Rattus norvegicus Ribosome biogenesis protein NOP53 (Nop53)

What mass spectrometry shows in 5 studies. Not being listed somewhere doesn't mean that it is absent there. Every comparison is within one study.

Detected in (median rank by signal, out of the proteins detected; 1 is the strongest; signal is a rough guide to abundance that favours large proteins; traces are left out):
* INS-1 cells: no. 2000 of 5000 (1 study)
* heart primordium: no. 3100 of 7200 (1 study)
* primitive heart tube: no. 3900 of 7100 (1 study)
* INS-1E cells: no. 4800 of 10000 (1 study)

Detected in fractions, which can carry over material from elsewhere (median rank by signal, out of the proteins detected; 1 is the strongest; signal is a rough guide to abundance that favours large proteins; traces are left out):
* INS-1E cells, nucleus: no. 860 of 9300 (1 study)

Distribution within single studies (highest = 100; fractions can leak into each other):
* fractions of INS-1E cells: nucleus 100, whole 5, membranes 3

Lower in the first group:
* morphine (10 mg/kg daily, 10 days) vs saline control, in liver microsomal fraction of adult male Wistar rats: 3x (n=3)

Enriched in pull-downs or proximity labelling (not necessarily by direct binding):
* Cypher-BioID2 pull-down vs BioID2 alone, in streptavidin pull-downs of biotinylated proteins from neonatal rat ventricular cardiomyocytes expressing BioID2: quantified only in Cypher-BioID2 (n=3)

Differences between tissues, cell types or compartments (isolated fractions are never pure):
* membrane fraction vs total lysate, in Rattus norvegicus INS-1E cells: 2.3x lower (n=3)
* nucleus vs total lysate, in Rattus norvegicus INS-1E cells: 17x higher (n=3)